**Homo sapiens ZNF79 (Zinc finger protein 79)**

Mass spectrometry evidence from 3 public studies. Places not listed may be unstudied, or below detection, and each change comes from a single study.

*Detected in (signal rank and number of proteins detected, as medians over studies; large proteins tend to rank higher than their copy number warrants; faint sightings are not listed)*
NT2-D1 cells [no. 2100 of 4800 (1 study)]
2-cell embryo [no. 4100 of 6100 (1 study)]
D283 Med cells [no. 6500 of 9600 (1 study)]